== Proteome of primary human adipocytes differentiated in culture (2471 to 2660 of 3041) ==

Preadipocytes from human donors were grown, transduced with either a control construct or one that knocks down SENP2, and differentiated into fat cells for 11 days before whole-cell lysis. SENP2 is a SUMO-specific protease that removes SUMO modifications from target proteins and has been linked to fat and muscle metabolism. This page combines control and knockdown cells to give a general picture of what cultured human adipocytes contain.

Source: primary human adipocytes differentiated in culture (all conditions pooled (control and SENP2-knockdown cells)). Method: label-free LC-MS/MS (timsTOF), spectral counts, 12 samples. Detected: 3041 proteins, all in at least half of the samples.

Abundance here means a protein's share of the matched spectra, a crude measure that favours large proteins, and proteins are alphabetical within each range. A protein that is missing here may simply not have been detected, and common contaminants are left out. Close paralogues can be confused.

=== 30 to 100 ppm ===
AAK1
ABCB10
ABHD11
ACSF3
AGT
AK6
AMPD2
ANK2
ARHGEF1
ARSB
ATG4B
ATP6V1F
ATP9A
BCCIP
BCKDK
BET1
BLOC1S1
BTD
C11orf68
CAB39
CAPN5
CCAR1
CCDC124
CCDC6
CETN2
CHM
COMMD10
COMMD3
CRELD1
CUTA
CYB5B
DCTD
DCTN3
DHODH
DMAC2L
DPH5
EBNA1BP2
EMC10
EML3
EXOC3
EXOSC1
FMC1
FN3K
FNTB
FOXO1
FOXRED1
FXR1
G3BP2
GAK
GALE
GGACT
GOLGA3
GOSR1
GPAA1
GSDME
GSTA1
GTPBP1
H1-10
HLA-B
HS1BP3
HTATIP2
IMPA1
IPO11
ITGA6
KDELR1
KDELR2
LACTB
LARP4
LRRC57
LRRC58
LUC7L3
LXN
MAGOHB
MAN2C1
MAPK14
MARCKS
MCEE
MEGF9
MID1
MIOS
MPZL1
MRE11
MRPL38
MRPL40
MRPS34
MTFP1
MYCBP2
NAA25
NASP
NCDN
NCK1
NDUFA7
NDUFB1
NME3
NTMT1
NUDT2
NUMA1
NUP54
ODR4
OVCA2
PCID2
PDCD11
PITHD1
PLAAT3
PLD3
PLPBP
POFUT2
POLR2B
PPP1CB
PPP1R12A
PPP2R1B
PPP2R5E
PRKAB2
PRPF4
PSMB9
PSMG1
PSMG3
PTDSS1
PTER
PTGFRN
PTMS
PTP4A2
PTPA
PUDP
QRSL1
RAB12
RAB23
RAB24
RAB4B
RAB8B
RAD50
RBBP9
RBM4
RCC1L
REEP6
RIC8A
RPS28
RRP12
S100A4
SART3
SEC61G
SELENOO
SF1
SF3A2
SF3A3
SFXN4
SLC30A5
SLC66A3
SLK
SNAP29
SNAPIN
SNX17
SPPL2A
SRRM1
SRSF10
SRSF4
SSR3
STIM1
STMN1
STS
TAF15
TBCB
TGOLN2
THUMPD1
TIMM10B
TIMM22
TMBIM6
TMEM263
TMEM38B
TMLHE
TMOD3
TP53BP1
TRAPPC6B
TRIP11
TTC9C
TXLNG
UBE2E3
UCP1
UQCC2
UQCRH
USP39
VCPIP1
VPS28
WDFY1
WDR82
XRN2
YAP1
YIPF4
ZPR1
ZW10